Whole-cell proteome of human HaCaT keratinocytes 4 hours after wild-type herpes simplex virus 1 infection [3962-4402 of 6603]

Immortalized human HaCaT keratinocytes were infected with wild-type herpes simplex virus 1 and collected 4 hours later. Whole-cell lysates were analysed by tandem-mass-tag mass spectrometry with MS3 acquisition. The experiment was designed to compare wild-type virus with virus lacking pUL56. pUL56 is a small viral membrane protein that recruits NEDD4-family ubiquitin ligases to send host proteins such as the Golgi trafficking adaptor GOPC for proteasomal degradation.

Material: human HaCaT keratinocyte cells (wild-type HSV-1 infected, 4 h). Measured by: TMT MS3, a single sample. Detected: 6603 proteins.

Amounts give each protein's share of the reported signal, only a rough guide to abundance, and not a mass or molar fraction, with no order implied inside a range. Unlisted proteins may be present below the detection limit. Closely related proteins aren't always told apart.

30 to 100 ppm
AAGAB
ABCG2
ABHD11
ABHD14B
ABI1
ABL1
ABL2
ACOT2
ADPRS
AFF1
AFG2B
AGO1
AK6
AKT2
ALAD
ALDOB
ALG13
ALG9
AMD1
ANAPC4
ANKRD27
ANKRD28
ANO10
AP1G2
AP1S1
AP3S1
APOE
APOOL
APP
ARHGAP10
ARHGAP11A
ARHGAP42
ARHGEF10
ARHGEF11
ARHGEF37
ARL14EP
ARNT
ARRB2
ASL
ASXL2
ATE1
ATF2
ATG4B
ATN1
ATP11A
ATP13A1
ATXN3
AURKA
BCL2L12
BCOR
BDH1
BECN1
BOLA3
BORCS5
BRD1
BRD9
CALD1
CASP4
CASP7
CBX8
CCDC137
CCDC14
CCDC85C
CCDC9
CD47
CDC123
CDC42EP4
CDCA5
CDH3
CDK16
CEP120
CEP290
CHD6
CHUK
CISD2
CLOCK
CNTRL
COA3
COG7
COL4A2
COMMD10
COMMD3
COMMD6
COMTD1
COQ9
COX17
COX6C
CPNE2
CREB1
CRLF3
CTNNBIP1
CTSV
CWC25
CXXC1
CYLD
DAPK1
DCAF15
DCAF7
DDX52
DDX59
DENND4C
DLGAP4
DNAAF2
DNAJC17
DNAJC5
DOHH
DRG2
DSCC1
DUSP3
ECSIT
EEF2K
EFNB1
EFNB2
EIF1B
EIPR1
ELF1
ELF2
ELMOD2
ELOF1
EP300
ETAA1
EXOC6
EXOSC3
EXPH5
FAM114A1
FAM118B
FAM177A1
FBXL19
FBXO28
FEM1B
FGD6
FHOD3
FIBP
FKBP5
FKBPL
FLAD1
FMN1
FPGS
FSAF1
FUNDC2
GALK2
GANC
GBE1
GGH
GGPS1
GINS2
GIT2
GJB3
GMPPA
GNA15
GNAI3
GNS
GOSR1
GPATCH1
GPSM2
GPT2
GRB7
GSK3A
GSTT2
GUF1
H2BC26
HACL1
HARS2
HAUS1
HAUS3
HCCS
HEATR5A
HEXIM1
HIKESHI
HIRIP3
HSBP1
HSCB
HSPA12A
IFT52
IKBKB
IMPACT
INAVA
ING2
INTS10
INTS11
IPPK
IRAK4
IRF2BP1
ITGBL1
ITPK1
IVD
JUNB
KATNA1
KCTD9
KDM2B
KIF18A
KIFAP3
KLF16
LAMB2
LCMT1
LENG9
LIN54
LONP2
LRP2
LRRC42
LSM1
LYPD3
LYPLAL1
MAGI3
MAN2B1
MAP1LC3B
MAPK13
MAPKBP1
MARK1
MARS2
MBD3
MCAT
MDK
MED16
MED6
MED8
MEMO1
MEN1
MET
METTL2A
Mgu
MID1
MIER1
MIF4GD
MIOS
MLST8
MMS22L
MOB2
MOB4
MORC3
MOSPD2
MPG
MRPL27
MRPL43
MRPS12
MRPS26
MRPS34
MT2A
MTMR10
MTUS2
MTX1
MVB12A
NAE1
NARS2
NAT1
NCAPH2
NCOA2
NDUFA6
NDUFA8
NDUFAF7
NDUFB4
NDUFB5
NDUFS2
NDUFS6
NEBL
NENF
NFU1
NGDN
NISCH
NIT1
NKIRAS2
NOA1
NOS1AP
NT5C
NUDT12
NUDT15
NUDT9
ORC3
OS9
OSBPL2
OSBPL7
OSBPL9
PAAT
PAPOLG
PDCD6
PDIA5
PDP1
PEX3
PGP
PHF10
PHLDA1
PHRF1
PIAS1
PIGG
PIGU
PIH1D1
PIK3CA
PLEKHA1
PLEKHA7
PLEKHF2
PMM1
PMVK
PODXL
POLE2
POLE4
POLR2H
POLR2L
POLR3D
PPIP5K1
PPP1CA
PPP2R2B
PRDM2
PRKRA
PROSER2
PSG3
PSMB8
PSMF1
PSMG2
PTAR1
PTDSS2
PTP4A2
PTPN9
PTPRA
PVR
QRICH1
QSOX1
RAB11FIP5
RALBP1
RALGAPB
RANBP10
RAPGEFL1
RAPH1
RARS2
REXO2
RGS3
RHOT2
RNF169
RP9
RPA3
RPAP1
RPE
RSBN1
RTN3
RTN4IP1
RUSF1
SAP30
SCAMP1
SCAMP4
SCO1
SELENOO
SEMA3D
SENP1
SEPHS1
SH3PXD2B
SHPRH
SKA1
SLC1A4
SLC20A2
SLC29A1
SLC38A1
SLC9A1
SMAP1
SMG9
SMIM12
SMTN
SNAPC1
SNIP1
SNRPD1
SNX4
SPICE1
SPOUT1
SRGAP1
SRGAP3
ST7
STAT5B
STAU2
STK38L
STX12
SUMO1
TAF3
TARS3
TBC1D15
TBK1
TCF3
TENT4B
THBD
THEM4
THG1L
THOC7
TICRR
TIGAR
TIMM9
TIPIN
TJP3
TLE4
TLK2
TMED5
TMEM109
TMEM30A
TMEM87A
TNFAIP3
TNK1
TNRC18
TOE1
TONSL
TOP3A
TPP1
TRAPPC13
TRAPPC5
TRAPPC9
TRIM4
TRIT1
TRPM4
TRPM7
TTC13
TTC17
TUT1
TWNK
TXNL4B
UBE2H
UBN1
UBOX5
UBQLN4
UCK2
UROD
USP11
USP40
USP42
UTP3
VARS2
VPS13D
VPS25
VPS51
VTI1A
WDR73
WDR82
WDR91
XPC
YOD1
ZBTB7B
ZC2HC1A
ZFHX3
ZFP64
ZMIZ2
ZMYM1
ZNF106
ZNF217
ZNF706
ZNF787
ZNG1B
ZNHIT2